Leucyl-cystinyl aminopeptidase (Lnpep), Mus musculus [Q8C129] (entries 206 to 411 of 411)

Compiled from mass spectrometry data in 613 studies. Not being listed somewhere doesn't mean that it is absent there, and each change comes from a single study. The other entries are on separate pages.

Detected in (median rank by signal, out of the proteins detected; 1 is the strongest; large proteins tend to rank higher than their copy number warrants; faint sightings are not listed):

  colon  #2200 of 4400 (8 studies, middle half 1900 to 2400)
  KPK cells  #2000 of 3700 (1 study)
  small intestine  #2600 of 6000 (2 studies, 2000 to 3200)
  full-grown oocytes  #2200 of 4200 (1 study)
  back skin  #2000 of 3600 (1 study)
  microglia  #2600 of 6000 (9 studies, middle half 1900 to 3000)
  nucleus accumbens  #2500 of 5400 (1 study)
  cerebral cortex  #2800 of 6500 (10 studies, middle half 2000 to 3100)
  intestine  #2700 of 6000 (4 studies, 1200 to 2800)
  stomach  #3000 of 7700 (3 studies, 2300 to 3400)
  mIMCD-3 cells  #2500 of 5100 (2 studies, 2200 to 2800)
  midbrain  #2500 of 5100 (1 study)
  astrocytes  #2900 of 6800 (2 studies, 2300 to 3600)
  gastrocnemius muscle  #2200 of 3800 (4 studies, 1500 to 2800)
  pancreatic epithelial cells  #2600 of 5400 (1 study)
  prefrontal cortex  #2800 of 6200 (3 studies, 1800 to 3100)
  primary neurons  #3500 of 9200 (1 study)
  round spermatids  #3000 of 7000 (1 study)
  large intestine  #3100 of 7300 (1 study)
  kidney medullary cells  #2400 of 4200 (1 study)
  AML12 cells  #2300 of 4100 (3 studies, 1500 to 2600)
  brain endothelial cells  #2800 of 5500 (3 studies, 2100 to 3300)
  small cell lung cancer cells  #2900 of 5700 (1 study)
  kidney tubules  #3000 of 6100 (2 studies, 2400 to 3500)
  corpus callosum  #2700 of 5100 (2 studies, 2400 to 3100)
  embryonic stem cells  #2900 of 5900 (14 studies, middle half 2400 to 3400)
  cancer-associated fibroblasts  #2900 of 5500 (1 study)
  liver  #2900 of 5700 (39 studies, middle half 2300 to 3700)
  iKras PDAC cells  #2800 of 5100 (1 study)
  cortical neurons  #3000 of 5800 (6 studies, 1900 to 3500)
  hippocampal CA pyramidal cell layer  #2400 of 3800 (1 study)
  gastruloids  #2800 of 5000 (1 study)
  ventral tegmental area  #2300 of 3200 (1 study)
  neuroblastoma tumor  #3600 of 8200 (2 studies, 3300 to 4000)
  olfactory bulb  #2400 of 3600 (3 studies, 1300 to 3800)
  MIN6 cells  #3000 of 5600 (2 studies, 1200 to 4900)
  primary hepatocytes  #2900 of 4900 (2 studies, 2700 to 3200)
  tendon  #2500 of 3600 (1 study)
  pancreatic cancer organoids  #3000 of 5100 (1 study)
  neural stem cells  #3400 of 6500 (2 studies, 1900 to 4900)
  cortical neurons (Mus musculus with West Nile virus)  #3000 of 4800 (1 study)
  striatum  #3600 of 6500 (5 studies, 2300 to 4500)
  pluripotent stem cells  #3700 of 7000 (1 study)
  frontal cortex  #3400 of 5400 (2 studies, 2800 to 3900)
  neural retina  #3700 of 6200 (2 studies)
  neocortex  #3400 of 5100 (1 study)
  embryo head  #4300 of 7400 (1 study)
  lung adenocarcinoma cells  #3800 of 5500 (1 study)
  anterior presomitic mesoderm  #4500 of 7500 (1 study)
  somites  #4600 of 7500 (1 study)
  pancreas  #4500 of 7000 (3 studies, 1500 to 4600)
  mammary xenograft tumor (Homo sapiens with Mus musculus)  #5100 of 8300 (1 study)
  posterior presomitic mesoderm  #4900 of 7400 (1 study)

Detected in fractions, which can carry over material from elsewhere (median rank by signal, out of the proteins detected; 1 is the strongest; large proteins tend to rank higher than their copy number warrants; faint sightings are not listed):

  adipocytes, extracellular vesicles  #28 of 1800 (1 study)
  COPI vesicles  #33 of 560 (1 study)
  bone marrow-derived macrophages, phagosomes  #66 of 2100 (1 study)
  embryonic stem cells, cell surface  #60 of 1000 (1 study)
  M1 myeloid leukemia cells, cell surface  #74 of 800 (1 study)
  dermal microvascular endothelial cells, extracellular vesicles  #170 of 3300 (1 study)
  hippocampus, synaptic membranes  #160 of 2900 (1 study)
  primary myoblasts, cytoplasm  #200 of 3800 (1 study)
  embryonic fibroblasts, cell surface  #88 of 570 (1 study)
  MC3T3-E1 cells, matrix vesicles  #150 of 1600 (1 study)
  bone marrow, membranes  #380 of 8500 (1 study)
  RAW264.7 cells, phagosomes  #230 of 2800 (1 study)
  E0771 LM2 cells, plasma membrane  #260 of 3300 (1 study)
  T-cell blasts, exosomes  #260 of 3100 (1 study)
  bone marrow-derived dendritic cells, phagosomes  #230 of 2300 (1 study)
  T-cell blasts, T-cell immunological synaptosomes  #280 of 3300 (1 study)
  heart, membranes  #340 of 3800 (2 studies, 330 to 340)
  J774 macrophages, light membranes  #310 of 3100 (1 study)
  spleen, integral membranes  #260 of 2200 (1 study)
  lung, extracellular vesicles  #290 of 2600 (1 study)
  placenta, extracellular vesicles  #210 of 1200 (1 study)
  testis, extracellular vesicles  #140 of 500 (1 study)
  pancreatic cancer cells, cell surface  #170 of 590 (1 study)
  prefrontal cortex, synaptic membranes  #380 of 3100 (1 study)
  splenic dendritic cells, plasma membrane  #260 of 1400 (1 study)
  lung, integral membranes  #330 of 2200 (1 study)
  cerebellum, synaptic membranes  #390 of 3000 (1 study)
  HCA1 hepatocellular carcinoma cells, extracellular vesicles  #170 of 560 (1 study)
  brain, extracellular vesicles  #390 of 2900 (2 studies, 310 to 470)
  cytotoxic T cells, extracellular vesicles  #290 of 1500 (1 study)
  brain, membranes  #490 of 4300 (2 studies, 420 to 560)
  heart, integral membranes  #260 of 1100 (1 study)
  GT1-7 cells, light organelle pellet  #470 of 3500 (1 study)
  splenic dendritic cells, intracellular compartment  #320 of 1500 (1 study)
  small intestinal epithelial cells, membranes  #680 of 6400 (1 study)
  heart left ventricle, soluble fraction  #520 of 3800 (1 study)
  mesothelial cells, membranes  #690 of 6000 (1 study)
  urinary bladder, integral membranes  #380 of 1800 (1 study)
  hepatic stellate cells, membranes  #600 of 3900 (1 study)
  embryonic fibroblasts, membranes  #600 of 3700 (1 study)
  hepatic stellate cells, cytosol  #580 of 3100 (1 study)
  intestine, integral membranes  #480 of 1900 (1 study)
  B16-F10 cells, extracellular vesicles  #450 of 1500 (1 study)
  GT1-7 cells, mitochondria  #710 of 3400 (1 study)
  heart, mitochondria  #740 of 3000 (1 study)
  C2C12 cells, cytoplasm  #1200 of 6900 (1 study)
  gastrocnemius muscle, soluble fraction  #1100 of 4300 (1 study)
  MH-S cells, extracellular vesicles  #1200 of 4300 (1 study)
  brain endothelial cells, extracellular vesicles  #1400 of 4900 (1 study)
  bone marrow, cytoplasm  #1700 of 8000 (1 study)
  cerebral cortex, synaptoneurosomes  #2000 of 8600 (1 study)
  gonadal white adipocytes, culture medium  #1900 of 6900 (1 study)
  brain microvessels, microvascular fragments  #2200 of 9100 (1 study)
  cerebral cortex, cytosol  #2200 of 8200 (1 study)
  hippocampus, cytosol  #2300 of 7800 (1 study)

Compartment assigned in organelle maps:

  plasma membrane  kidney, liver, tibialis anterior muscle
  mitochondrion (UniProt gives cell membrane and endomembrane system)  RAW264.7 cells

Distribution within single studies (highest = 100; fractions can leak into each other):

  left atrium 100, right atrium 77, right ventricle 71, left ventricle 46
  podocytes 100, mesangial cells 61, glomerular endothelial cells 45
  spleen 100, lung 51, thymus 32, kidney 14
  cultured microglia 100, BV-2 cells 34, microglia 13
  brain 100, kidney 94, liver 56
  heart 100, gonadal adipose tissue 79, subcutaneous white adipose tissue 68, spleen 65, down to liver 21
  dorsal root ganglion 100, paw skin 36, dorsal spinal cord 24, sciatic nerve 20
  fractions of 4T1 cells: motile vesicles 100, 2800 g pellet 70, large extracellular vesicles 32, blebbisomes 21, down to small extracellular vesicles 13

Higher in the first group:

  secreted proteins in concentrated culture supernatant of mouse 9091 pancreatic cancer cells | trametinib plus nintedanib (7 days) vs untreated | 1.8-fold (n=3)
  mouse Ba/F3 cells expressing FLT3-ITD with the insertion in the juxtamembrane domain | quizartinib (24 h) vs untreated | 1.6-fold (n=4)
  cytoplasmic fraction of bone marrow cells from INR leukemic mice co-cultured with bone marrow endothelial cells | Compound 27 Elovl1 inhibitor (5 days) vs vehicle | 1.9-fold (n=3)
  sorted CD45-intermediate B220-intermediate IgM-negative pro- and pre-B cell precursors from bone marrow of mice | leukemia with heterozygous mutant IL7R vs control pro/pre-B cells | 1.5-fold (n=3)
  brain of C57BL/6J mice | 4 weeks vs 1 week of age | 1.9-fold (n=9)
  C2C12 mouse myoblast cells | Zbed6 knockout vs wild type | 2-fold
  EpCAM+ colonic epithelial cells sorted from distal colon of C57BL/6 mice | wild-type C. rodentium-attached cells (6 dpi) vs uninfected | 1.3-fold (n=3)
  EpCAM+ colonic epithelial cells sorted from distal colon of C57BL/6 mice | CRM12 C. rodentium-attached cells (6 dpi) vs uninfected | 1.3-fold (n=3)
  corpus callosum of mice | lysolecithin lesion at 7 dpi vs no injection | 1.6-fold (n=4)
  cultured mouse cells with wild-type ZNG1 | Beng50 vs untreated, wild-type cells | 1.8-fold (n=4)
  cultured mouse cells with mutant ZNG1 vs cultured mouse cells with wild-type ZNG1 | ZNG1 mutant vs wild type, both with Beng50 | 1.7-fold (n=4)
  mouse embryonic fibroblasts and early iPSC colonies during reprogramming with Yamanaka factors | CYLD-deficient vs wild-type, day 3 of reprogramming | 1.7-fold (n=3)
  epiblast-like cells differentiated for 48 h from mouse J1 embryonic stem cells vs naive mouse J1 embryonic stem cells cultured in 2i/LIF | epiblast-like cells (48 h differentiation) vs naive embryonic stem cells, both wild type | 1.7-fold (n=3)
  mouse EPP2 pancreatic cancer cells with doxycycline-induced Cas9 | Ctu1 knockout vs control, both with 50 nM rapamycin | 1.5-fold (n=5)
  mouse EPP2 pancreatic cancer cells with doxycycline-induced Cas9 | Elp3 knockout vs control, both with 50 nM rapamycin | 1.9-fold (n=5)
  isolated glomeruli from kidneys of mice | nephrin immunization vs PBS control | 1.7-fold (n=6)
  hippocampus of 21-month-old male C57BL/6J mice | young plasma sEV injection vs PBS injection | 2.2-fold (n=4)
  neutrophils differentiated from mouse Hoxb8 cells for 4 days vs mouse Hoxb8 cell-derived progenitors, before differentiation | day 4 neutrophils vs day 0 progenitors, control cells | 2.3-fold (n=3)
  cytoplasmic fraction of livers from 3-month-old C57BL/6 mice | hepatocyte-specific Atg7 knockout vs control | 2.6-fold
  cytoplasmic fraction of livers from 3-month-old C57BL/6 mice | hepatocyte Atg7 knockout with p62 S351A vs control | 3.2-fold
  macrophages differentiated in culture from mouse Hoxb8 progenitors with M-CSF | poly(I:C) (10 µg/ml, 24 h) vs untrained | 1.6-fold (n=4)
  cultured primary mouse mast cells | IgE and IL-4 vs untreated | 1.8-fold (n=4)
  oocyte-like cells (mini-oocytes) induced in culture from mouse embryonic stem cells vs fully grown oocytes collected from ovaries of mice | 4F mini-oocytes (day 21) vs in vivo fully grown oocytes | 3-fold (n=3)
  oocyte-like cells (mini-oocytes) induced in culture from mouse embryonic stem cells vs fully grown oocytes collected from ovaries of mice | 8F mini-oocytes (day 21) vs in vivo fully grown oocytes | 4.2-fold (n=3)
  oocytes isolated from mouse ovaries | postnatal day 5 vs day 2 | 1.7-fold (n=6)
  phagosomes isolated from RAW264.7 mouse macrophages | IFN-γ activation vs resting | 3.4-fold (n=3)
  spleen of C57BL/6J mice | 4 weeks vs 1 week of age | 1.9-fold (n=10)
  synaptic membrane fraction from striatum of mice | glutamatergic neuron-specific Fbxo7 knockout vs wild type | 2.1-fold (n=3)
  testes of adult mice | Mov10l1 conditional knockout vs littermate control | 1.5-fold (n=5)

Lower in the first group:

  conditioned medium of lethally irradiated mouse 3T3-J2 fibroblast feeder cells | low-quality vs standard-quality feeder layer, medium at 6 h | 7.3-fold (n=3)
  adipocyte-derived extracellular vesicles from epididymal white adipose tissue of male C57BL/6J mice, isolated by ultracentrifugation | obese vs lean mice, ultracentrifugation-isolated AdEVs | 2.9-fold (n=4)
  adipocyte-derived extracellular vesicles from epididymal white adipose tissue of male C57BL/6J mice, isolated by size-exclusion chromatography | obese vs lean mice, SEC-isolated AdEVs | 4.7-fold (n=4)
  primary B cells from mouse lymph nodes, activated in culture | LPS + IL-4 stimulation vs naive | 1.5-fold (n=3)
  primary B cells from mouse lymph nodes | activated vs naive | 1.8-fold (n=3)
  B cells purified from lymph nodes of adult C57BL/6 mice | anti-CD40 + IL-4 (40 h) vs naive | 2.5-fold (n=3)
  B cells purified from lymph nodes of adult C57BL/6 mice | anti-IgM (40 h) vs naive | 1.6-fold (n=3)
  B cells purified from lymph nodes of adult C57BL/6 mice | anti-IgM + anti-CD40 (40 h) vs naive | 1.9-fold (n=3)
  B cells purified from lymph nodes of adult C57BL/6 mice | anti-IgM + anti-CD40 + IL-4 (40 h) vs naive | 2.8-fold (n=3)
  B cells purified from lymph nodes of adult C57BL/6 mice | anti-IgM + IL-4 (40 h) vs naive | 2.8-fold (n=3)
  CD8+ T cells from wild-type mice | CD3/CD28 stimulation for 48 h vs not stimulated, Foxk1 knockout | 1.7-fold (n=4)
  mouse embryonic stem cells (E14TG2a) differentiated towards epiblast-like cells | 48 h of epiblast-like cell induction vs untreated | 1.6-fold (n=4)
  mouse embryonic stem cells (E14TG2a) differentiated towards epiblast-like cells | 72 h of epiblast-like cell induction vs untreated | 2.4-fold (n=4)
  mouse E14Tg2a embryonic stem cells | serum/LIF steady state vs 2iL ground state | 2.6-fold (n=3)
  mouse E14Tg2a embryonic stem cells | epiblast-like stem cells (72 h) vs 2iL ground state | 4.7-fold (n=3)
  mouse E14Tg2a embryonic stem cells | 2iL to serum/LIF for 1 day vs 2iL | 1.7-fold (n=3)
  mouse E14Tg2a embryonic stem cells | 2iL to serum/LIF for 3 days vs 2iL | 3.6-fold (n=3); this study has 2 more such comparisons
  female 1.8 XX mouse embryonic stem cells | XO vs XX wild type | 1.8-fold (n=6)
  liver of C57BL/6J mice | 4 weeks vs 1 week of age | 1.9-fold (n=10)
  mouse NIH-3T3 fibroblasts | valinomycin with oleic acid vs valinomycin alone | 5.6-fold (n=3)
  oocytes isolated from mouse ovaries | postnatal day 15 vs day 10 | 2.3-fold (n=6)
  tibialis anterior skeletal muscle of adult mice | p300/CBP double knockout (day 5) vs wild type | 1.3-fold (n=3)

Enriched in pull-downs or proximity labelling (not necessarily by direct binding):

  anti-Caveolin3 pull-downs from mouse cardiomyocyte cell culture vs anti-IgG pull-downs from mouse cardiomyocyte cell culture | Caveolin3 pull-down vs IgG control | 4.7-fold (n=6)
  Strep-Tactin pull-downs from short-term expanded primary CD4+ T cells of mice | CD5-OST pull-down vs wild-type control pull-down, not stimulated | 2.9-fold (n=3)
  Strep-Tactin pull-downs from short-term expanded primary CD4+ T cells of mice | CD5-OST pull-down vs wild-type control pull-down, anti-CD3 and anti-CD4 stimulation for 30 s | 4.7-fold (n=3)
  Strep-Tactin pull-downs from short-term expanded primary CD4+ T cells of mice | CD5-OST pull-down vs wild-type control pull-down, anti-CD3 and anti-CD4 stimulation for 120 s | 3.5-fold (n=3)
  Strep-Tactin pull-downs from short-term expanded primary CD4+ T cells of mice | CD5-OST pull-down vs wild-type control pull-down, anti-CD3 and anti-CD4 stimulation for 300 s | 3.9-fold (n=3)
  biotin-labeled proteins enriched from mouse cerebellum after in vivo photo-proximity labeling with GRID2 nanobody Nb381-DBF and labeling reagent 2 | light irradiation (50 mA) vs 0 mA | 2.4-fold (n=2)
  BioID streptavidin pull-downs from cultured mouse cortical neurons | TGOLN BioID pull-down vs luciferase BioID control | 2.6-fold (n=3)
  streptavidin pull-downs from L3-L5 dorsal root ganglia of adult mice fed biotin water | Advillin-Cre TurboID vs Cre-negative control, both given biotin water | 5.2-fold (n=8)
  streptavidin pull-downs from biotin-labelled mouse IMCD3 cells | cilia-targeted BioID2 vs BioID2 alone, both wild type | 3.9-fold (n=6, technical repeats)
  phagosome lumen proximity-labeling pull-downs from immortalized mouse bone marrow-derived macrophages | HRP-coated E. coli phagosome labeling vs unlabeled E. coli control | quantified only in HRP E. coli (n=3)
  acyl-biotin exchange pull-downs from immortalized mouse bone marrow-derived macrophages | hydroxylamine-treated vs no-hydroxylamine control, untreated cells | 50-fold (n=3)
  acyl-biotin exchange pull-downs from immortalized mouse bone marrow-derived macrophages | hydroxylamine-treated vs no-hydroxylamine control, LPS-stimulated cells | 61-fold (n=3)
  anti-HA lysosome immunoprecipitates from mouse Neuro-2a neuroblastoma cells | TMEM192-3xHA anti-HA LysoIP vs untagged background, cells without human APOE | 8.1-fold (n=3)
  anti-HA lysosome immunoprecipitates from mouse Neuro-2a neuroblastoma cells | TMEM192-3xHA anti-HA LysoIP vs untagged background, cells expressing human APOE4 | 8.6-fold (n=3)

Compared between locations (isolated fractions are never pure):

  extracellular vesicles from mouse 4T1 breast cancer cells | MoVes vs small EVs | 8.6-fold higher (n=3)
  extracellular vesicles from mouse 4T1 breast cancer cells | MoVes vs large EVs | 2.7-fold higher (n=3)
  Mus musculus | brain capillary fraction vs whole brain lysate | 2.8-fold higher (n=4)
  Mus musculus | dorsal spinal cord vs dorsal root ganglia | 3.9-fold lower (n=6)
  Mus musculus | kidney vs brain | 1.3-fold higher (n=2)
  Mus musculus nuclear extract | kidney vs liver, ZT4 | 2.5-fold higher (n=3)
  Mus musculus nuclear extract | kidney vs liver, ZT7 | 2.5-fold higher (n=3)
  Mus musculus nuclear extract | kidney vs liver, ZT10 | 4.6-fold higher (n=3)
  heart tissue of mice | left atrium vs left ventricle | 2.2-fold higher (n=3)
  Mus musculus | liver vs brain | 1.8-fold lower (n=2)
  Mus musculus | lung vs kidney | 3-fold higher (n=3)
  Mus musculus nuclear extract | lung vs liver, ZT7 | 6.9-fold higher (n=3)
  Mus musculus nuclear extract | lung vs liver, ZT10 | 5.7-fold higher (n=3)
  Mus musculus | sorted mast cells vs total peritoneal exudate cells | 2.1-fold higher (n=6)
  Mus musculus | podocytes vs endothelial cells | 2.2-fold higher (n=5)
  Mus musculus T-cell blasts | TIS vs parental cell lysate | 5.4-fold higher (n=3)
  Mus musculus T-cell blasts | exosomes vs parental cell lysate | 8.3-fold higher (n=3)
  Mus musculus T-cell blasts | TIS vs parental cell lysate | 5.8-fold higher (n=3)
  Mus musculus T-cell blasts | exosomes vs parental cell lysate | 7.3-fold higher (n=3)
  Mus musculus | thymus vs spleen | 3.2-fold lower (n=3)

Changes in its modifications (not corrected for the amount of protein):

  S73 phosphorylation (Q8C129): mouse 3T3-L1 adipocytes differentiated in culture | antimycin A vs untreated, both insulin-stimulated | 1.7-fold higher (n=4)
  S80 phosphorylation (Q8C129): mouse NIH3T3 cell clones stably expressing human Erk1 | BVD-523 vs no inhibitor, Erk1 R84S, day 3 | 2.7-fold lower (n=3)
  S91 phosphorylation (Q8C129): quiescent primary lung fibroblasts from mice, grown to confluence in culture | 32 °C vs 37 °C, both in 350 mOsm/l medium | 1.6-fold lower (n=2)